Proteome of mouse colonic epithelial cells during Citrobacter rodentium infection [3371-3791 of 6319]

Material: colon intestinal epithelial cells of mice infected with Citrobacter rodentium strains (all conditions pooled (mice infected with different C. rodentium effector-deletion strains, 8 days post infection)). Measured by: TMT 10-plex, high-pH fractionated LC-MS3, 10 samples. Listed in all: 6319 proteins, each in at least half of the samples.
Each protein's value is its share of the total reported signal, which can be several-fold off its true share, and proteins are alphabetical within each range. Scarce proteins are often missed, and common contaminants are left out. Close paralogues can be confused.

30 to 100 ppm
Acot2 – Acyl-coenzyme A thioesterase 2, mitochondrial [Q9QYR9]
Acp1 – Low molecular weight phosphotyrosine protein phosphatase [Q9D358]
Acss2 – Acetyl-coenzyme A synthetase, cytoplasmic [Q9QXG4]
Actr5 – Actin-related protein 5 [Q80US4]
Actr8 – Actin-related protein 8 [Q8R2S9]
Acy1 – Aminoacylase-1 [Q99JW2]
Agpat1 – 1-acyl-sn-glycerol-3-phosphate acyltransferase alpha [O35083]
Ahcyl1 – S-adenosylhomocysteine hydrolase-like protein 1 [Q80SW1]
Aldh16a1 – Aldehyde dehydrogenase family 16 member A1 [Q571I9]
Alg6 – Dolichyl pyrophosphate Man9GlcNAc2 alpha-1,3-glucosyltransferase [Q3TAE8]
Amfr – E3 ubiquitin-protein ligase AMFR [Q9R049]
Anapc7 – Anaphase-promoting complex subunit 7 [Q9WVM3]
Ankrd13a – Ankyrin repeat domain-containing protein 13A [Q80UP5]
Ankrd22 – Ankyrin repeat domain-containing protein 22 [Q9D3J5]
Ap3m1 – AP-3 complex subunit mu-1 [Q9JKC8]
Apoa2 – Apolipoprotein A-II [P09813]
Aprt – Adenine phosphoribosyltransferase [P08030]
Arhgap27 – Rho GTPase-activating protein 27 [A2AB59]
Armcx3 – Armadillo repeat-containing X-linked protein 3 [Q8BHS6]
Arpc5l – Actin-related protein 2/3 complex subunit 5-like protein [Q9D898]
Ascc2 – Activating signal cointegrator 1 complex subunit 2 [Q91WR3]
Atox1 – Copper transport protein ATOX1 [O08997]
Atp5f1e – ATP synthase F(1) complex subunit epsilon, mitochondrial [P56382]
Atp5mk – ATP synthase F(0) complex subunit k, mitochondrial [Q78IK2]
atpD – ATP synthase subunit beta [D2THA6] from Citrobacter rodentium
Atrnl1 – Attractin-like protein 1 [Q6A051]
B4galt4 – Beta-1,4-galactosyltransferase 4 [Q9JJ04]
Babam1 – BRISC and BRCA1-A complex member 1 [Q3UI43]
Bax – Apoptosis regulator BAX [Q07813]
Bcl2l1 – Bcl-2-like protein 1 [Q64373]
Brk1 – Protein BRICK1 [Q91VR8]
Bsdc1 – BSD domain-containing protein 1 [Q80Y55]
Bzw2 – eIF5-mimic protein 1 [Q91VK1]
Ccdc137 – Coiled-coil domain-containing protein 137 [Q8R0K4]
Ccdc68 – Coiled-coil domain-containing protein 68 [Q8BVC4]
Ccdc85c – Coiled-coil domain-containing protein 85C [E9Q6B2]
Ccdc9 – Coiled-coil domain-containing protein 9 [Q8VC31]
Ccnl1 – Cyclin-L1 [Q52KE7]
Cd9 – CD9 antigen [P40240]
Cdca8 – Borealin [Q8BHX3]
Cdk5rap2 – CDK5 regulatory subunit-associated protein 2 [Q8K389]
Celf1 – CUGBP Elav-like family member 1 [P28659]
Celsr1 – Cadherin EGF LAG seven-pass G-type receptor 1 [O35161]
Cep43 – Centrosomal protein 43 [Q66JX5]
Cept1 – Choline/ethanolaminephosphotransferase 1 [Q8BGS7]
Ces1 – Liver carboxylesterase 1 [Q8VCC2]
Ces1e – Carboxylesterase 1E [Q64176]
Cetn2 – Centrin-2 [Q9R1K9]
Cetn3 – Centrin-3 [O35648]
Chchd2 – Coiled-coil-helix-coiled-coil-helix domain-containing protein 2 [Q9D1L0]
Cirbp – Cold-inducible RNA-binding protein [P60824]
Ckb – Creatine kinase B-type [Q04447]
Cldnd1 – Claudin domain-containing protein 1 [Q9CQX5]
Clec2d – C-type lectin domain family 2 member D [Q91V08]
Clip2 – CAP-Gly domain-containing linker protein 2 [Q9Z0H8]
Clock – Circadian locomoter output cycles protein kaput [O08785]
Clptm1l – Lipid scramblase CLPTM1L [Q8BXA5]
Cmc2 – COX assembly mitochondrial protein 2 homolog [Q8K199]
Cmtr1 – Cap-specific mRNA (nucleoside-2'-O-)-methyltransferase 1 [Q9DBC3]
Cnn1 – Calponin-1 [Q08091]
Cnot2 – CCR4-NOT transcription complex subunit 2 [Q8C5L3]
Cog6 – Conserved oligomeric Golgi complex subunit 6 [Q8R3I3]
Cog8 – Conserved oligomeric Golgi complex subunit 8 [Q9JJA2]
Col14a1 – Collagen alpha-1(XIV) chain [Q80X19]
Comt – Catechol O-methyltransferase [O88587]
Cops3 – COP9 signalosome complex subunit 3 [O88543]
Coq4 – Ubiquinone biosynthesis protein COQ4 homolog, mitochondrial [Q8BGB8]
Cox17 – Cytochrome c oxidase copper chaperone [P56394]
Cox7a1 – Cytochrome c oxidase subunit 7A1, mitochondrial [P56392]
Cox7a2l – Cytochrome c oxidase subunit 7A2-like, mitochondrial [Q61387]
Cpne2 – Copine-2 [P59108]
Cryzl2 – Quinone oxidoreductase-like protein 2 [Q3UNZ8]
Csad – Cysteine sulfinic acid decarboxylase [Q9DBE0]
Cstb – Cystatin-B [Q62426]
Ctse – Cathepsin E [P70269]
Cwf19l2 – CWF19-like protein 2 [Q8BG79]
Cyp2c40 – Cytochrome P450 2C40 [P56657]
Cyrib – CYFIP-related Rac1 interactor B [Q921M7]
Dad1 – Dolichyl-diphosphooligosaccharide--protein glycosyltransferase subunit DAD1 [P61804]
Dazap1 – DAZ-associated protein 1 [Q9JII5]
Dctn4 – Dynactin subunit 4 [Q8CBY8]
Dctn5 – Dynactin subunit 5 [Q9QZB9]
Ddx52 – Probable ATP-dependent RNA helicase DDX52 [Q8K301]
Dhrs11 – Dehydrogenase/reductase SDR family member 11 [Q3U0B3]
Dis3 – Exosome complex exonuclease RRP44 [Q9CSH3]
Dnajc2 – DnaJ homolog subfamily C member 2 [P54103]
Dnajc21 – DnaJ homolog subfamily C member 21 [E9Q8D0]
Dpagt1 – UDP-N-acetylglucosamine--dolichyl-phosphate N-acetylglucosaminephosphotransferase [P42867]
Dpp7 – Dipeptidyl peptidase 2 [Q9ET22]
Dpy30 – Protein dpy-30 homolog [Q99LT0]
Dr1 – Protein Dr1 [Q91WV0]
Dus3l – tRNA-dihydrouridine(47) synthase [NAD(P)(+)]-like [Q91XI1]
Edem2 – ER degradation-enhancing alpha-mannosidase-like protein 2 [Q8BJT9]
Eef2k – Eukaryotic elongation factor 2 kinase [O08796]
Efcab14 – EF-hand calcium-binding domain-containing protein 14 [Q8BGQ6]
Efnb2 – Ephrin-B2 [P52800]
Eif3k – Eukaryotic translation initiation factor 3 subunit K [Q9DBZ5]
Eif4e – Eukaryotic translation initiation factor 4E [P63073]
Eif4e2 – Eukaryotic translation initiation factor 4E type 2 [Q8BMB3]
Eloc – Elongin-C [P83940]
Enpp4 – Bis(5'-adenosyl)-triphosphatase enpp4 [Q8BTJ4]
Ephx2 – Bifunctional epoxide hydrolase 2 [P34914]
Exd2 – Exonuclease 3'-5' domain-containing protein 2 [Q8VEG4]
Exoc1 – Exocyst complex component 1 [Q8R3S6]
Exosc4 – Exosome complex component RRP41 [Q921I9]
Ezh2 – Histone-lysine N-methyltransferase EZH2 [Q61188]
Fam210a – Protein FAM210A [Q8BGY7]
Fam3c – Protein FAM3C [Q91VU0]
Fam98a – Protein FAM98A [Q3TJZ6]
Fgg – Fibrinogen gamma chain [Q8VCM7]
Fhod1 – FH1/FH2 domain-containing protein 1 [Q6P9Q4]
Fnbp4 – Formin-binding protein 4 [Q6ZQ03]
Foxp1 – Forkhead box protein P1 [P58462]
Ftl1 – Ferritin light chain 1 [P29391]
Fyttd1 – UAP56-interacting factor [Q91Z49]
Gatc – Glutamyl-tRNA(Gln) amidotransferase subunit C, mitochondrial [Q8CBY0]
Gipc1 – PDZ domain-containing protein GIPC1 [Q9Z0G0]
Gla – Alpha-galactosidase A [P51569]
Glce – D-glucuronyl C5-epimerase [Q9EPS3]
Got1 – Aspartate aminotransferase, cytoplasmic [P05201]
Gpatch1 – G patch domain-containing protein 1 [Q9DBM1]
Gpt2 – Alanine aminotransferase 2 [Q8BGT5]
Grb2 – Growth factor receptor-bound protein 2 [Q60631]
Grb7 – Growth factor receptor-bound protein 7 [Q03160]
Grhl2 – Grainyhead-like protein 2 homolog [Q8K5C0]
Grpel2 – GrpE protein homolog 2, mitochondrial [O88396]
Gstt1 – Glutathione S-transferase theta-1 [Q64471]
Gstt3 – Glutathione S-transferase theta-3 [Q99L20]
Gtf3c5 – General transcription factor 3C polypeptide 5 [Q8R2T8]
Hacd2 – Very-long-chain (3R)-3-hydroxyacyl-CoA dehydratase 2 [Q9D3B1]
Heatr5b – HEAT repeat-containing protein 5B [Q8C547]
Hells – Lymphocyte-specific helicase [Q60848]
Herc2 – E3 ubiquitin-protein ligase HERC2 [Q4U2R1]
Hltf – Helicase-like transcription factor [Q6PCN7]
Hmg20a – High mobility group protein 20A [Q9DC33]
Hmgb3 – High mobility group protein B3 [O54879]
Hras – GTPase HRas [Q61411]
Hsd17b7 – 3-keto-steroid reductase/17-beta-hydroxysteroid dehydrogenase 7 [O88736]
Hspa2 – Heat shock-related 70 kDa protein 2 [P17156]
Iap – IgE-binding protein [P03975]
Icam1 – Intercellular adhesion molecule 1 [P13597]
Ier3ip1 – Immediate early response 3-interacting protein 1 [Q9CR20]
Ints11 – Integrator complex subunit 11 [Q9CWS4]
Ints12 – Integrator complex subunit 12 [Q9D168]
Ints8 – Integrator complex subunit 8 [Q80V86]
Irf2bp2 – Interferon regulatory factor 2-binding protein 2 [E9Q1P8]
Isoc1 – Isochorismatase domain-containing protein 1 [Q91V64]
Isyna1 – Inositol-3-phosphate synthase 1 [Q9JHU9]
Kat7 – Histone acetyltransferase KAT7 [Q5SVQ0]
Kctd12 – BTB/POZ domain-containing protein KCTD12 [Q6WVG3]
Kdm3b – Lysine-specific demethylase 3B [Q6ZPY7]
Khdrbs3 – KH domain-containing, RNA-binding, signal transduction-associated protein 3 [Q9R226]
Kif3b – Kinesin-like protein KIF3B [Q61771]
Klf3 – Krueppel-like factor 3 [Q60980]
Klf5 – Krueppel-like factor 5 [Q9Z0Z7]
Kmt2b – Histone-lysine N-methyltransferase 2B [O08550]
Kpna1 – Importin subunit alpha-5 [Q60960]
Lamb1 – Laminin subunit beta-1 [P02469]
Lamc1 – Laminin subunit gamma-1 [P02468]
Lig1 – DNA ligase 1 [P37913]
Lrch3 – DISP complex protein LRCH3 [Q8BVU0]
Lrch4 – Leucine-rich repeat and calponin homology domain-containing protein 4 [Q921G6]
Lrrc57 – Leucine-rich repeat-containing protein 57 [Q9D1G5]
Lsm12 – Protein LSM12 [Q9D0R8]
Lsm2 – U6 snRNA-associated Sm-like protein LSm2 [O35900]
Ltn1 – E3 ubiquitin-protein ligase listerin [Q6A009]
Lzts2 – Leucine zipper putative tumor suppressor 2 [Q91YU6]
Lzts3 – Leucine zipper putative tumor suppressor 3 [A2AHG0]
Maco1 – Macoilin [Q7TQE6]
Mad2l1bp – MAD2L1-binding protein [Q9DCX1]
Mak16 – Protein MAK16 homolog [Q8BGS0]
Map3k20 – Mitogen-activated protein kinase kinase kinase 20 [Q9ESL4]
Marchf6 – E3 ubiquitin-protein ligase MARCHF6 [Q6ZQ89]
Marf1 – Meiosis regulator and mRNA stability factor 1 [Q8BJ34]
Mars2 – Methionine--tRNA ligase, mitochondrial [Q499X9]
Mbnl3 – Muscleblind-like protein 3 [Q8R003]
Mcm3ap – Germinal-center associated nuclear protein [Q9WUU9]
Mctp2 – Multiple C2 and transmembrane domain-containing protein 2 [Q5RJH2]
Mdp1 – Magnesium-dependent phosphatase 1 [Q9D967]
Med13 – Mediator of RNA polymerase II transcription subunit 13 [Q5SWW4]
Med4 – Mediator of RNA polymerase II transcription subunit 4 [Q9CQA5]
Med8 – Mediator of RNA polymerase II transcription subunit 8 [Q9D7W5]
Mep1a – Meprin A subunit alpha [P28825]
metQ – Lipoprotein [D2TI89] from Citrobacter rodentium
Mgme1 – Mitochondrial genome maintenance exonuclease 1 [Q9CXC3]
Mief1 – Mitochondrial dynamics protein MID51 [Q8BGV8]
Mkrn2 – E3 ubiquitin-protein ligase makorin-2 [Q9ERV1]
Mob1b – MOB kinase activator 1B [Q8BPB0]
Mob2 – MOB kinase activator 2 [Q8VI63]
Mon2 – Protein MON2 homolog [Q80TL7]
Mrpl23 – Large ribosomal subunit protein uL23m [O35972]
Mrpl55 – Large ribosomal subunit protein mL55 [Q9CZ83]
Mrps18a – Large ribosomal subunit protein mL66 [Q99N85]
Mrrf – Ribosome-recycling factor, mitochondrial [Q9D6S7]
Mta1 – Metastasis-associated protein MTA1 [Q8K4B0]
Mtf2 – Metal-response element-binding transcription factor 2 [Q02395]
Mtfr1l – Mitochondrial fission regulator 1-like [Q9CWE0]
Mthfs – 5-formyltetrahydrofolate cyclo-ligase [Q9D110]
Mtnd5 – NADH-ubiquinone oxidoreductase chain 5 [P03921]
Myl9 – Myosin regulatory light polypeptide 9 [Q9CQ19]
Nagpa – N-acetylglucosamine-1-phosphodiester alpha-N-acetylglucosaminidase [Q8BJ48]
Nap1l4 – Nucleosome assembly protein 1-like 4 [Q78ZA7]
Nbeal2 – Neurobeachin-like protein 2 [Q6ZQA0]
Ncald – Neurocalcin-delta [Q91X97]
Ncapd2 – Condensin complex subunit 1 [Q8K2Z4]
Nck2 – Cytoplasmic protein NCK2 [O55033]
Ncoa2 – Nuclear receptor coactivator 2 [Q61026]
Ndc1 – Nucleoporin NDC1 [Q8VCB1]
Nedd8 – Ubiquitin-like protein NEDD8 [P29595]
Nelfa – Negative elongation factor A [Q8BG30]
Nelfcd – Negative elongation factor D [Q922L6]
Neurl3 – E3 ubiquitin-protein ligase NEURL3 [Q8CJC5]
Nfrkb – Nuclear factor related to kappa-B-binding protein [Q6PIJ4]
Nfyb – Nuclear transcription factor Y subunit beta [P63139]
Nif3l1 – NIF3-like protein 1 [Q9EQ80]
Nktr – NK-tumor recognition protein [P30415]
Noc3l – Nucleolar complex protein 3 homolog [Q8VI84]
Nol9 – Polynucleotide 5'-hydroxyl-kinase NOL9 [Q3TZX8]
Npc1 – NPC intracellular cholesterol transporter 1 [O35604]
Npm3 – Nucleoplasmin-3 [Q9CPP0]
Nqo1 – NAD(P)H dehydrogenase [quinone] 1 [Q64669]
Nr2c2 – Nuclear receptor subfamily 2 group C member 2 [P49117]
Nt5dc3 – 5'-nucleotidase domain-containing protein 3 [Q3UHB1]
nusA – Transcription termination/antitermination protein NusA [D2TQ05] from Citrobacter rodentium
ompX – Outer membrane protein X [D2TQC7] from Citrobacter rodentium
Osbpl9 – Oxysterol-binding protein-related protein 9 [A2A8Z1]
Ostf1 – Osteoclast-stimulating factor 1 [Q62422]
Otud4 – OTU domain-containing protein 4 [B2RRE7]
P01878 – Ig alpha chain C region
P33monox – Putative monooxygenase p33MONOX [Q9DBN4]
Paics – Bifunctional phosphoribosylaminoimidazole carboxylase/phosphoribosylaminoimidazole succinocarboxamide synthetase [Q9DCL9]
Pakap – PALM2-AKAP2 fusion protein [O54931]
Pcbd2 – Pterin-4-alpha-carbinolamine dehydratase 2 [Q9CZL5]
Pcyox1l – Prenylcysteine oxidase 1-like [Q8C7K6]
Pdlim7 – PDZ and LIM domain protein 7 [Q3TJD7]
Pdp1 – [Pyruvate dehydrogenase [acetyl-transferring]]-phosphatase 1, mitochondrial [Q3UV70]
Pecr – Peroxisomal trans-2-enoyl-CoA reductase [Q99MZ7]
Pepd – Xaa-Pro dipeptidase [Q11136]
pflB – Formate acetyltransferase 1 [D2TS40] from Citrobacter rodentium
Pgm5 – Phosphoglucomutase-like protein 5 [Q8BZF8]
Phf2 – Lysine-specific demethylase PHF2 [Q9WTU0]
phoA – Alkaline phosphatase [D2TKW7] from Citrobacter rodentium
Pla2g10 – Group 10 secretory phospholipase A2 [Q9QXX3]
Plbd2 – Putative phospholipase B-like 2 [Q3TCN2]
Pls3 – Plastin-3 [Q99K51]
Pm20d1 – N-fatty-acyl-amino acid synthase/hydrolase PM20D1 [Q8C165]
Pnp – Purine nucleoside phosphorylase [P23492]
Poglut1 – Protein O-glucosyltransferase 1 [Q8BYB9]
Pold3 – DNA polymerase delta subunit 3 [Q9EQ28]
Polr1b – DNA-directed RNA polymerase I subunit RPA2 [P70700]
Polr2i – DNA-directed RNA polymerase II subunit RPB9 [P60898]
ppa – Inorganic pyrophosphatase [D2TN61] from Citrobacter rodentium
Pphln1 – Periphilin-1 [Q8K2H1]
Ppil3 – Peptidyl-prolyl cis-trans isomerase-like 3 [Q9D6L8]
Ppm1l – Protein phosphatase 1L [Q8BHN0]
Ppp1r14d – Protein phosphatase 1 regulatory subunit 14D [Q7TT52]
Ppp3ca – Protein phosphatase 3 catalytic subunit alpha [P63328]
Ppp4r3a – Serine/threonine-protein phosphatase 4 regulatory subunit 3A [Q6P2K6]
Ppp6r1 – Serine/threonine-protein phosphatase 6 regulatory subunit 1 [Q7TSI3]
Praf2 – PRA1 family protein 2 [Q9JIG8]
Prcp – Lysosomal Pro-X carboxypeptidase [Q7TMR0]
Prelp – Prolargin [Q9JK53]
Prkab1 – 5'-AMP-activated protein kinase subunit beta-1 [Q9R078]
Prmt5 – Protein arginine N-methyltransferase 5 [Q8CIG8]
Prorp – Mitochondrial ribonuclease P catalytic subunit [Q8JZY4]
Psmb10 – Proteasome subunit beta type-10 [O35955]
Psmb5 – Proteasome subunit beta type-5 [O55234]
Ptk7 – Inactive tyrosine-protein kinase 7 [Q8BKG3]
Ptp4a1 – Protein tyrosine phosphatase type IVA 1 [Q63739]
Pum2 – Pumilio homolog 2 [Q80U58]
Pym1 – Partner of Y14 and mago [Q8CHP5]
Q6PIU9 – Uncharacterized protein FLJ45252 homolog
Q91Z58 – Uncharacterized protein C6orf132 homolog
Q9D7E4 – UPF0449 protein C19orf25 homolog
Rab22a – Ras-related protein Rab-22A [P35285]
Rab4a – Ras-related protein Rab-4A [P56371]
Rab8a – Ras-related protein Rab-8A [P55258]
Raf1 – RAF proto-oncogene serine/threonine-protein kinase [Q99N57]
Rbck1 – RanBP-type and C3HC4-type zinc finger-containing protein 1 [Q9WUB0]
Rbm34 – RNA-binding protein 34 [Q8C5L7]
Rbm4 – RNA-binding protein 4 [Q8C7Q4]
Rbm42 – RNA-binding protein 42 [Q91V81]
Rhbdf2 – Inactive rhomboid protein 2 [Q80WQ6]
Riox1 – Ribosomal oxygenase 1 [Q9JJF3]
rplF – 50S ribosomal protein L6 [D2TN82] from Citrobacter rodentium
rplO – 50S ribosomal protein L15 [D2TN86] from Citrobacter rodentium
rpoA – DNA-directed RNA polymerase subunit alpha [D2TN92] from Citrobacter rodentium
Rps21 – Small ribosomal subunit protein eS21 [Q9CQR2]
Rps27 – Small ribosomal subunit protein eS27 [Q6ZWU9]
Rps27a – Ubiquitin-ribosomal protein eS31 fusion protein [P62983]
rpsB – 30S ribosomal protein S2 [D2TI56] from Citrobacter rodentium
rpsD – 30S ribosomal protein S4 [D2TN91] from Citrobacter rodentium
Rpusd3 – Mitochondrial mRNA pseudouridine synthase Rpusd3 [Q14AI6]
Rras – Ras-related protein R-Ras [P10833]
Rras2 – Ras-related protein R-Ras2 [P62071]
Rrp15 – RRP15-like protein [Q9CYX7]
Rrp8 – Ribosomal RNA-processing protein 8 [Q9DB85]
Samd9l – Sterile alpha motif domain-containing protein 9-like [Q69Z37]
Saraf – Store-operated calcium entry-associated regulatory factor [Q8R3Q0]
Saysd1 – SAYSvFN domain-containing protein 1 [Q8K190]
Sbds – Ribosome maturation protein SBDS [P70122]
Scaf8 – SR-related and CTD-associated factor 8 [Q6DID3]
Sco2 – Protein SCO2 homolog, mitochondrial [Q8VCL2]
Sdhaf2 – Succinate dehydrogenase assembly factor 2, mitochondrial [Q8C6I2]
Sdr39u1 – Epimerase family protein SDR39U1 [Q5M8N4]
Sec16b – Protein transport protein Sec16B [Q91XT4]
Senp3 – Sentrin-specific protease 3 [Q9EP97]
Septin5 – Septin-5 [Q9Z2Q6]
Serinc1 – Serine incorporator 1 [Q9QZI8]
Serpinh1 – Serpin H1 [P19324]
Setd1a – Histone-lysine N-methyltransferase SETD1A [E9PYH6]
Sh2d4a – SH2 domain-containing protein 4A [Q9D7V1]
Shc1 – SHC-transforming protein 1 [P98083]
Sike1 – Suppressor of IKBKE 1 [Q9CPR7]
Sin3b – Paired amphipathic helix protein Sin3b [Q62141]
Sirt2 – NAD-dependent protein deacetylase sirtuin-2 [Q8VDQ8]
Slc25a15 – Mitochondrial ornithine transporter 1 [Q9WVD5]
Slc25a16 – Solute carrier family 25 member 16 [Q8C0K5]
Slc25a25 – Mitochondrial adenyl nucleotide antiporter SLC25A25 [A2ASZ8]
Slc27a1 – Long-chain fatty acid transport protein 1 [Q60714]
Slc29a1 – Equilibrative nucleoside transporter 1 [Q9JIM1]
Slc30a7 – Zinc transporter 7 [Q9JKN1]
Slc35b3 – Adenosine 3'-phospho 5'-phosphosulfate transporter 2 [Q922Q5]
Slc37a2 – Glucose-6-phosphate exchanger SLC37A2 [Q9WU81]
Slc44a2 – Choline transporter-like protein 2 [Q8BY89]
Slc49a4 – Solute carrier family 49 member 4 [Q8BFQ6]
Slc5a3 – Sodium/myo-inositol cotransporter [Q9JKZ2]
Slc7a1 – High affinity cationic amino acid transporter 1 [Q09143]
Slc9a3 – Sodium/hydrogen exchanger 3 [G3X939]
Smad1 – Mothers against decapentaplegic homolog 1 [P70340]
Smad2 – Mothers against decapentaplegic homolog 2 [Q62432]
Smc5 – Structural maintenance of chromosomes protein 5 [Q8CG46]
Smdt1 – Essential MCU regulator, mitochondrial [Q9DB10]
Snf8 – Vacuolar-sorting protein SNF8 [Q9CZ28]
Snrpe – Small nuclear ribonucleoprotein E [P62305]
Snx14 – Sorting nexin-14 [Q8BHY8]
Sord – Sorbitol dehydrogenase [Q64442]
Sp110 – Sp110 nuclear body protein [Q8BVK9]
St3gal3 – CMP-N-acetylneuraminate-beta-1,4-galactoside alpha-2,3-sialyltransferase [P97325]
Stam – Signal transducing adapter molecule 1 [P70297]
Stk25 – Serine/threonine-protein kinase 25 [Q9Z2W1]
Stk38 – Serine/threonine-protein kinase 38 [Q91VJ4]
Strn3 – Striatin-3 [Q9ERG2]
Stx16 – Syntaxin-16 [Q8BVI5]
Stx17 – Syntaxin-17 [Q9D0I4]
Stx18 – Syntaxin-18 [Q8VDS8]
Sult1a1 – Sulfotransferase 1A1 [P52840]
Swap70 – Switch-associated protein 70 [Q6A028]
Syf2 – Pre-mRNA-splicing factor SYF2 [Q9D198]
Syk – Tyrosine-protein kinase SYK [P48025]
Synrg – Synergin gamma [Q5SV85]
Sys1 – Protein SYS1 homolog [Q78S06]
Tada3 – Transcriptional adapter 3 [Q8R0L9]
Taf12 – Transcription initiation factor TFIID subunit 12 [Q8VE65]
talB – Transaldolase [D2TGI4] from Citrobacter rodentium
Tdrd7 – Tudor domain-containing protein 7 [Q8K1H1]
Tefm – Transcription elongation factor, mitochondrial [Q5SSK3]
Tent4b – Terminal nucleotidyltransferase 4B [Q68ED3]
Tfb2m – Dimethyladenosine transferase 2, mitochondrial [Q3TL26]
Them4 – Acyl-coenzyme A thioesterase THEM4 [Q3UUI3]
Thoc6 – THO complex subunit 6 homolog [Q5U4D9]
Timmdc1 – Complex I assembly factor TIMMDC1, mitochondrial [Q8BUY5]
Tmcc1 – Transmembrane and coiled-coil domains protein 1 [Q69ZZ6]
Tmem106b – Transmembrane protein 106B [Q80X71]
Tmem115 – Transmembrane protein 115 [Q9WUH1]
Tmem131 – Transmembrane protein 131 [O70472]
Tmem186 – Transmembrane protein 186 [Q9CR76]
Tmem38b – Trimeric intracellular cation channel type B [Q9DAV9]
Tmem65 – Transmembrane protein 65 [Q4VAE3]
Tmem94 – Transmembrane protein 94 [Q7TSH8]
Tmem9b – Transmembrane protein 9B [Q9JJR8]
Tnfaip3 – Tumor necrosis factor alpha-induced protein 3 [Q60769]
Tnfrsf11a – Tumor necrosis factor receptor superfamily member 11A [O35305]
Tollip – Toll-interacting protein [Q9QZ06]
Tom1l1 – TOM1-like protein 1 [Q923U0]
Tomm34 – Mitochondrial import receptor subunit TOM34 [Q9CYG7]
Tor1b – Torsin-1B [Q9ER41]
Tpp1 – Tripeptidyl-peptidase 1 [O89023]
Trappc10 – Trafficking protein particle complex subunit 10 [Q3TLI0]
Trappc3 – Trafficking protein particle complex subunit 3 [O55013]
Triap1 – TP53-regulated inhibitor of apoptosis 1 [Q9D8Z2]
Trim24 – Transcription intermediary factor 1-alpha [Q64127]
Trim32 – E3 ubiquitin-protein ligase TRIM32 [Q8CH72]
Trip4 – Activating signal cointegrator 1 [Q9QXN3]
Trmt2a – tRNA (uracil-5-)-methyltransferase homolog A [Q8BNV1]
Trmu – Mitochondrial tRNA-specific 2-thiouridylase 1 [Q9DAT5]
Uba5 – Ubiquitin-like modifier-activating enzyme 5 [Q8VE47]
Ubac2 – Ubiquitin-associated domain-containing protein 2 [Q8R1K1]
Ube2j2 – Ubiquitin-conjugating enzyme E2 J2 [Q6P073]
Ube2k – Ubiquitin-conjugating enzyme E2 K [P61087]
Ubl3 – Ubiquitin-like protein 3 [Q9Z2M6]
Ufd1 – Ubiquitin recognition factor in ER-associated degradation protein 1 [P70362]
Uprt – Uracil phosphoribosyltransferase homolog [B1AVZ0]
Usp15 – Ubiquitin carboxyl-terminal hydrolase 15 [Q8R5H1]
Usp16 – Ubiquitin carboxyl-terminal hydrolase 16 [Q99LG0]
Usp3 – Ubiquitin carboxyl-terminal hydrolase 3 [Q91W36]
Usp36 – Ubiquitin carboxyl-terminal hydrolase 36 [B1AQJ2]
Usp47 – Ubiquitin carboxyl-terminal hydrolase 47 [Q8BY87]
Utp3 – Something about silencing protein 10 [Q9JI13]
Uxs1 – UDP-glucuronic acid decarboxylase 1 [Q91XL3]
Vcpip1 – Deubiquitinating protein VCPIP1 [Q8CDG3]
Vkorc1l1 – Vitamin K epoxide reductase complex subunit 1-like protein 1 [Q6TEK5]
Vps13b – Intermembrane lipid transfer protein VPS13B [Q80TY5]
Vps33a – Vacuolar protein sorting-associated protein 33A [Q9D2N9]
Vps52 – Vacuolar protein sorting-associated protein 52 homolog [Q8C754]
Vrk3 – Serine/threonine-protein kinase VRK3 [Q8K3G5]
Vta1 – Vacuolar protein sorting-associated protein VTA1 homolog [Q9CR26]
Wdr77 – Methylosome protein WDR77 [Q99J09]
Wls – Protein wntless homolog [Q6DID7]
Wwp2 – NEDD4-like E3 ubiquitin-protein ligase WWP2 [Q9DBH0]
Xpo7 – Exportin-7 [Q9EPK7]
Yipf4 – Protein YIPF4 [Q8C407]
Zbp1 – Z-DNA-binding protein 1 [Q9QY24]
Zdhhc17 – Palmitoyltransferase ZDHHC17 [Q80TN5]
Zfp91 – E3 ubiquitin-protein ligase ZFP91 [Q62511]
Zfyve1 – Zinc finger FYVE domain-containing protein 1 [Q810J8]
Zmynd11 – Zinc finger MYND domain-containing protein 11 [Q8R5C8]
Znf148 – Zinc finger protein 148 [Q61624]
Znf592 – Zinc finger protein 592 [Q8BHZ4]
Znf830 – Zinc finger protein 830 [Q8R1N0]
Zpr1 – Zinc finger protein ZPR1 [Q62384]